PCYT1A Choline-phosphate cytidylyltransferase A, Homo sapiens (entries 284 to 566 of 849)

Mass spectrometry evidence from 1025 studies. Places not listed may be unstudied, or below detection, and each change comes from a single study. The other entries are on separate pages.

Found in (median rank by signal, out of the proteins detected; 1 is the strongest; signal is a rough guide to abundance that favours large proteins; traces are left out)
U1 cells (Homo sapiens with Human immunodeficiency virus 1): #2000 of 6400 (1 study)
HCT-15 cells: #2000 of 5900 (2 studies, 1800 to 2100)
KG-1a cells: #2000 of 6000 (1 study)
MDA-MB-231 cells: #1800 of 4900 (29 studies, middle half 1600 to 1900)
tumor interstitial fluid: #1200 of 2200 (1 study)
ARPE-19 cells: #2100 of 6600 (2 studies, 1900 to 2300)
CD8+ T cells: #1200 of 2100 (1 study)
NCI-H1650 cells: #1500 of 3300 (1 study)
endometrium: #1600 of 4000 (1 study)
low-density neutrophils: #1500 of 3200 (1 study)
synovial membrane: #2100 of 7000 (1 study)
NCI-H660 cells: #2500 of 9500 (1 study)
Ewing sarcoma cells: #2200 of 7300 (1 study)
A431/CCKBR cells: #1500 of 3500 (1 study)
ovarian clear cell carcinoma cells: #2000 of 6100 (1 study)
WM239A cells: #2200 of 7200 (1 study)
skin: #1500 of 3600 (8 studies, middle half 1200 to 1700)
THP-1 cells: #1800 of 5100 (15 studies, middle half 1300 to 2000)
HFF-1 cells (Homo sapiens with Monkeypox virus): #1400 of 3000 (1 study)
kidney: #1700 of 4200 (4 studies, 1100 to 2700)
soleus muscle: #1500 of 3600 (1 study)
HK-2 cells (Homo sapiens with Severe acute respiratory syndrome coronavirus 2): #1700 of 4300 (1 study)
osteosarcoma cells: #2200 of 7100 (1 study)
bone marrow mesenchymal stromal cells: #1800 of 4800 (2 studies, 1700 to 1900)
DKFZ-BT66 cells: #2000 of 5700 (1 study)
Calu-3 cells (Homo sapiens with Severe acute respiratory syndrome coronavirus 2): #2200 of 7400 (4 studies, 2000 to 2700)
BT-474 cells: #2000 of 5800 (4 studies, 1100 to 3200)
dentate gyrus: #1800 of 4900 (1 study)
cytotrophoblast progenitor cells: #1400 of 2900 (1 study)
adipose-derived stem cells: #1500 of 3100 (1 study)
left atrium: #1900 of 5300 (1 study)
monocyte-derived mature dendritic cells: #1600 of 3900 (1 study)
iPSC-derived cardiac cells: #2200 of 6800 (1 study)
teratoma: #1500 of 3400 (1 study)
monocyte-derived mature dendritic cells (Homo sapiens with Human alphaherpesvirus 1): #1600 of 3900 (1 study)
OV231 cells: #2200 of 7200 (1 study)
MV4-11 cells: #2200 of 6700 (5 studies, 1800 to 3600)
HFFF-TERT fibroblasts (Homo sapiens with Human betaherpesvirus 5): #2200 of 7000 (2 studies, 2000 to 2400)
iPSC-derived endothelial cells: #2200 of 6700 (1 study)
HGEK-16 gingival keratinocytes (Homo sapiens with Aggregatibacter actinomycetemcomitans): #1500 of 3300 (1 study)
HT-29 cells: #2200 of 7100 (6 studies, 860 to 3700)
PL45 cells: #1300 of 2500 (1 study)
cultured breast cell line: #2200 of 6900 (1 study)
U-937 cells: #2100 of 6400 (3 studies, 1900 to 2800)
trophectoderm-like cells: #2500 of 8600 (1 study)
lung tumor: #1900 of 5100 (4 studies, 1600 to 2400)
blood neutrophils: #1700 of 3900 (6 studies, 1200 to 2200)
lung adenocarcinoma cells: #2300 of 7100 (2 studies, 1600 to 2900)
NCI-H1568 cells: #2300 of 7200 (1 study)
internal thoracic artery endothelial cells: #1500 of 3000 (1 study)
MEG-01 cells: #2300 of 7300 (2 studies, 2200 to 2400)
MCF10A cells: #2100 of 6300 (7 studies, 1700 to 4100)
SKM-1 cells: #2100 of 6000 (1 study)
KBM-7 cells: #2300 of 7500 (1 study)
OECM-1 cells: #2200 of 6700 (1 study)
SUM159PT cells: #2000 of 5600 (5 studies, 770 to 2400)
hESC-derived organoids: #2300 of 7200 (1 study)
colorectal tumor: #1900 of 5100 (4 studies, 1600 to 2100)
nasal mucosa: #1700 of 4000 (1 study)
intestinal organoid monolayers (Homo sapiens with microbial community): #2200 of 6300 (1 study)
exocrine pancreas parenchyma: #2100 of 5900 (1 study)
SK-OV-3 cells: #1900 of 4800 (3 studies, 1600 to 2000)
honeycomb cyst airway: #1600 of 3500 (1 study)
LM2 cells: #2300 of 7400 (1 study)
cardiac organoids: #2000 of 5200 (2 studies, 1700 to 2300)
Mast97 cells: #2500 of 8700 (1 study)
gingival crevicular fluid (Homo sapiens with microbial community): #1300 of 2500 (1 study)
HepG2 cells: #2100 of 5800 (21 studies, middle half 1800 to 2400)
Huh7 cells (Homo sapiens with Severe acute respiratory syndrome coronavirus 2): #2100 of 5900 (2 studies, 1700 to 2500)
diffuse intrinsic pontine glioma cells: #1600 of 3300 (1 study)
N/TERT keratinocytes: #1900 of 4700 (1 study)
epithelial cells: #1500 of 2900 (1 study)
SNU-423 cells: #2200 of 6600 (1 study)
JHOC-5 cells: #2300 of 6900 (2 studies, 2100 to 2500)
K562 cells: #2200 of 6200 (20 studies, middle half 1800 to 2800)
OVCAR-8 cells: #2100 of 6000 (1 study)
epithelium overlying fibroblastic foci: #1400 of 2500 (1 study)
HUVEC: #2200 of 6300 (6 studies, 840 to 3800)
proximal tubular epithelial cells: #2200 of 6400 (1 study)
bone marrow mesenchymal progenitor cells: #1600 of 3500 (1 study)
Hep3B2.1-7 cells: #2200 of 6600 (1 study)
dermal microvascular endothelial cells: #2300 of 6700 (2 studies, 2200 to 2400)
OE19 cells: #1600 of 3200 (1 study)
SD-1 cells: #2100 of 5700 (1 study)
skin tumor: #2200 of 6500 (1 study)
Huh1 cells: #2100 of 5900 (2 studies, 1600 to 2600)
medulloblastoma: #2400 of 7700 (2 studies, 2300 to 2600)
adrenal gland: #2200 of 6300 (3 studies, 800 to 3100)
mature monocyte-derived dendritic cells: #1700 of 3800 (1 study)
peripheral blood mononuclear cells: #2100 of 5900 (5 studies, 1100 to 2700)
hepatic progenitor cells: #1600 of 3400 (1 study)
bone marrow mesenchymal stem cells: #1800 of 4000 (3 studies, 1200 to 1800)
RT-112 cells: #1400 of 2600 (2 studies, 1300 to 1500)
A1847 cells: #1900 of 4400 (1 study)
PC-3 cells: #2200 of 6400 (9 studies, middle half 2000 to 2400)
HCC1937 cells: #1800 of 4100 (1 study)
SUIT-2 cells: #1400 of 2500 (1 study)
colon goblet cells: #2300 of 6800 (1 study)
Caco-2 cells: #2000 of 4900 (6 studies, 1200 to 2600)
monocyte-derived mature dendritic cells (Homo sapiens with Human alphaherpesvirus 2): #1700 of 3900 (1 study)
Patu-T cells: #1500 of 2800 (1 study)
left ventricle: #2000 of 5000 (5 studies, 1700 to 2400)
143B cells: #1900 of 4500 (1 study)
colorectal cancer organoids: #2200 of 6300 (2 studies, 1900 to 2600)
HFF-1 cells (Homo sapiens with Human betaherpesvirus 5): #2000 of 5100 (1 study)
choroid plexus organoids: #2200 of 6300 (1 study)
SGBS preadipocytes: #1400 of 2600 (1 study)
NCI-H838 cells: #1600 of 3100 (1 study)
NCI-H929 cells: #2600 of 8500 (1 study)
HGEK-16 gingival keratinocytes: #1600 of 3100 (1 study)
mature monocyte-derived dendritic cells (Homo sapiens with human herpesvirus 2): #1800 of 3800 (1 study)
medulloblastoma tumor: #2600 of 8300 (1 study)
22Rv1 cells: #2100 of 5200 (7 studies, 960 to 2800)
K029A cells: #2300 of 6600 (1 study)
vertebra: #2200 of 5700 (1 study)
hTERT RPE-1 cells: #2500 of 7800 (2 studies, 2300 to 2800)
CHME3 cells: #1800 of 3800 (1 study)
RMG-1 cells: #1500 of 2500 (1 study)
1321N1 cells: #3000 of 11000 (1 study)
gastric cancer cell lines: #2500 of 7500 (1 study)
Tig120 fibroblasts: #1700 of 3500 (1 study)
NB4 cells: #2000 of 4900 (2 studies, 1500 to 2500)
UPMD2 cells: #1600 of 3200 (1 study)
LP-1 cells: #2600 of 8100 (1 study)
HMEC-1 cells: #1700 of 3300 (1 study)
A549 cells (Homo sapiens with Influenza A virus): #2700 of 8600 (3 studies, 1700 to 3000)
Huh-7 Lunet cells: #1500 of 2700 (1 study)
NB1 cells: #2700 of 8300 (2 studies, 1500 to 3900)
bone marrow plasma cells: #2000 of 4900 (2 studies, 1700 to 2400)
Capan-2 cells: #1800 of 3700 (2 studies, 1600 to 1900)
thoracic aorta: #2400 of 6800 (1 study)
cardiac microtissue: #1700 of 3300 (1 study)
valve interstitial cells: #2500 of 7600 (1 study)
macrophages: #1800 of 3600 (2 studies, 1200 to 2300)
Ramos cells: #2200 of 5500 (4 studies, 1900 to 2500)
pancreatic duct-like organoids: #2100 of 5200 (2 studies, 1900 to 2300)
pancreatic stroma: #2200 of 5300 (1 study)
LS174T cells: #2000 of 4700 (2 studies, 1600 to 2500)
pancreas: #2300 of 6200 (3 studies, 620 to 2600)
C1R cells: #1400 of 2200 (1 study)
3D bone model: #1700 of 3300 (1 study)
CHLA-266 cells: #1500 of 2700 (1 study)
CD34+ bone marrow cells: #1900 of 4100 (1 study)
SK-N-BE(2)-C cells: #2000 of 4700 (1 study)
SIG-M5 cells: #2300 of 5800 (1 study)
SK-MEL-239 cells: #2000 of 4700 (1 study)
C-28/I2 cells: #1800 of 3800 (1 study)
KG-1 cells: #2300 of 6000 (1 study)
endothelial cells: #2000 of 4300 (1 study)
primary hepatocytes: #2200 of 5400 (2 studies)
stem cell-derived islets: #2000 of 4700 (1 study)
DLD-1 cells: #2000 of 4600 (7 studies, 1500 to 3700)
decidua: #1300 of 1900 (1 study)
iPSC-derived astrocytes: #2500 of 6800 (4 studies, 1300 to 3500)
HAP1 cells: #2500 of 7100 (9 studies, middle half 2400 to 2700)
colon cancer cells: #2300 of 6100 (1 study)
NALM-6 cells: #2700 of 8100 (1 study)
heart left ventricle: #2500 of 6800 (2 studies, 1900 to 3100)
hepatic stellate cells: #2400 of 6400 (1 study)
T24 cells: #2700 of 7700 (2 studies, 1800 to 3500)
pelvis: #2200 of 5400 (1 study)
JJN-3 cells: #2800 of 8400 (1 study)
Calu-3 cells: #2600 of 7400 (2 studies, 2100 to 3200)
OCI-AML5 cells: #2300 of 5900 (1 study)
AML cells: #2300 of 5800 (4 studies, 1600 to 3300)
SCC13 cells: #2000 of 4400 (1 study)
A549 cells: #2400 of 6300 (23 studies, middle half 2100 to 2900)
vertebra bone marrow: #2200 of 5400 (1 study)
heart: #2000 of 4300 (2 studies, 1900 to 2100)
neutrophils: #1600 of 2900 (5 studies, 1000 to 2300)
MAST109 cells: #2900 of 8700 (1 study)
induced pluripotent stem cells: #2700 of 7800 (11 studies, middle half 2400 to 3200)
Caco-2 cells (Homo sapiens with Severe acute respiratory syndrome coronavirus 2): #2200 of 5100 (4 studies, 1800 to 2400)
ovarian carcinoma: #2000 of 4400 (1 study)
SK-HEP-1 cells: #1900 of 3600 (1 study)
Flp-In T-REx 293 cells: #2800 of 8300 (1 study)
LN-229 cells: #1600 of 2900 (1 study)
HCCLM3 cells: #2400 of 5800 (1 study)
451Lu cells: #1900 of 4000 (1 study)
CD4+ CAR-T cells: #2200 of 5100 (1 study)
skull: #2200 of 5100 (1 study)
NCI-H292 cells: #1400 of 2000 (1 study)
HPDE cells: #1600 of 2500 (1 study)
adipocytes: #1900 of 3700 (2 studies, 1800 to 2000)
circulating osteoprogenitor cells: #1700 of 2900 (1 study)
BeWo b30 cells: #2000 of 4000 (1 study)
CD4+ T cells: #2700 of 7700 (2 studies, 1500 to 4000)
A673 cells: #2400 of 5900 (2 studies, 1800 to 3000)
interventricular septum: #2300 of 5400 (1 study)
OMM2.5 cells: #1800 of 3400 (1 study)
HCT116 cells: #2400 of 6000 (25 studies, middle half 2200 to 2900)
HEK293 cells: #2600 of 7100 (32 studies, middle half 2300 to 3400)
NCI-H2030 cells: #2400 of 5600 (2 studies, 1600 to 3100)
A549 cells (Homo sapiens with Human adenovirus C serotype 5): #2400 of 5600 (1 study)
UPMM2 cells: #1700 of 3000 (1 study)
stem cell-derived cardiomyocyte aggregates: #2000 of 4000 (1 study)
RCC4 cells: #2500 of 6300 (1 study)
Mono-Mac-6 cells: #2400 of 6000 (1 study)
pancreatic islets: #2400 of 5800 (2 studies, 2000 to 2800)
acute myeloid leukemia cells: #2100 of 4300 (1 study)
pluripotent stem cells: #2400 of 5600 (1 study)
A549 cells (Homo sapiens with Severe acute respiratory syndrome coronavirus 2): #2500 of 6000 (2 studies, 2100 to 2800)
SQ20B cells: #1800 of 3200 (1 study)
MEL202 R625G-DEG cells: #2800 of 7900 (1 study)
thyroid gland: #2000 of 4100 (2 studies, 1700 to 2400)
H226 cells: #1800 of 3100 (1 study)
foreskin fibroblasts: #1800 of 3000 (3 studies, 1100 to 1800)
exocrine pancreas: #2400 of 5800 (2 studies, 2000 to 2900)
skeletal muscle fibers: #1700 of 2800 (2 studies, 1300 to 2100)
H9 embryonic stem cells: #2200 of 4600 (1 study)
H460 cells: #2200 of 4800 (2 studies, 1600 to 2800)
WPMY-1 cells: #1800 of 3100 (1 study)
2-cell embryo: #2500 of 6100 (1 study)
SEM cells: #2900 of 8100 (1 study)
A375R cells: #2400 of 5600 (1 study)
MM6 cells: #2500 of 5900 (1 study)
THP-1 macrophages (Homo sapiens with Vaccinia virus): #2800 of 7200 (1 study)
left ventricle myocardium: #1700 of 2700 (2 studies)
JeKo-1 cells: #2400 of 5500 (1 study)
RPE1 cells: #1800 of 3000 (5 studies, 720 to 2300)
SW1990 cells: #2700 of 7000 (1 study)
MDA-MB-231-LM2 cells: #2500 of 5600 (1 study)
right ventricle myocardium: #1700 of 2600 (1 study)
myospheres: #1600 of 2500 (1 study)
colon mucosa: #2000 of 3700 (2 studies, 1900 to 2100)
ML-2 cells: #2500 of 5800 (1 study)
skeletal muscle myotubes: #2000 of 3600 (1 study)
A549-ACE2 cells (Homo sapiens with Severe acute respiratory syndrome coronavirus 2): #2500 of 5700 (3 studies, 2200 to 2700)
frontal cortex: #2500 of 5500 (2 studies, 1900 to 3000)
pheochromocytoma cells: #2000 of 3600 (1 study)
SK-N-BE(2) cells: #2700 of 6600 (2 studies, 1900 to 3500)
jejunal enteroids: #2700 of 6700 (1 study)
myotubes: #2300 of 4800 (1 study)
PL-21 cells: #2500 of 5700 (1 study)
HFFF-TERT fibroblasts: #2800 of 6900 (2 studies, 2700 to 2800)
pelvis bone marrow: #2500 of 5500 (1 study)
TT cells: #3000 of 8100 (1 study)
IGROV1 cells: #2400 of 5200 (1 study)
neuroblastoma cells: #2100 of 3800 (1 study)
urothelial tumor cells: #2100 of 3700 (1 study)
BE(2)-C cells: #2900 of 7400 (1 study)
TIG-3 cells: #2800 of 6700 (1 study)
adipose tissue mast cells: #1900 of 3000 (1 study)
LGG275 astrocytoma cells: #2500 of 5300 (1 study)
HEK293T cells: #2700 of 6300 (30 studies, middle half 2300 to 3100)
granulosa cells: #2300 of 4600 (3 studies, 1700 to 2400)
cerebral organoids: #2800 of 6500 (6 studies, 2200 to 4200)
cerebellum: #2200 of 3900 (1 study)
OVCAR-3 cells: #3200 of 8700 (2 studies, 2400 to 4000)
HFFF-TERT fibroblasts (Homo sapiens with Vaccinia virus): #2900 of 6900 (2 studies, 2700 to 3000)
SW1710 cells: #1700 of 2500 (1 study)
Hs 766T cells: #1800 of 2700 (1 study)
MOLT-4 cells: #2600 of 5600 (2 studies, 2500 to 2700)
A549-ACE2 cells: #2600 of 5700 (3 studies, 2300 to 2800)
Jurkat cells: #3000 of 7500 (8 studies, middle half 2700 to 3600)
glioblastoma primary cells: #2000 of 3200 (1 study)
A549-ACE2 cells (Homo sapiens with Severe acute respiratory syndrome-related coronavirus): #2600 of 5700 (1 study)
patient-derived tumoroids: #2800 of 6600 (1 study)
spleen: #2000 of 3200 (1 study)
BT-20 cells: #3200 of 8100 (1 study)
double-positive cells: #2700 of 5800 (1 study)
rectal cancer: #2200 of 4000 (1 study)
liver sinusoidal endothelial cells: #2900 of 6800 (1 study)
urothelial tumoroids: #2200 of 3800 (1 study)
high-grade glioma: #2400 of 4600 (1 study)
neurons: #2700 of 5800 (1 study)
hepatocytes: #2500 of 5100 (3 studies, 1900 to 2700)
QH cells: #2100 of 3500 (1 study)
HL-60 cells: #2700 of 5700 (3 studies, 2600 to 2900)
AsPC-1 cells: #2400 of 4600 (2 studies, 1600 to 3200)
hepatocyte-like cells: #2000 of 3300 (1 study)
92-1 cells: #1900 of 2900 (1 study)
293T cells: #3100 of 7600 (1 study)
UPMM3 cells: #2000 of 3200 (1 study)
GP2d cells: #2800 of 6200 (1 study)
A549-hACE2 cells: #2900 of 6700 (1 study)
293T cells (Homo sapiens with Severe acute respiratory syndrome coronavirus 2): #3100 of 7600 (1 study)
A549-hACE2 cells (Homo sapiens with Severe acute respiratory syndrome coronavirus 2): #3000 of 6700 (1 study)
hepatocyte spheroids: #2000 of 3100 (2 studies, 1900 to 2100)
substantia nigra: #2600 of 5200 (1 study)
skin mast cells: #2000 of 2900 (1 study)
liver: #2600 of 4900 (14 studies, middle half 2000 to 2700)
cultured cancer cells: #3300 of 8300 (1 study)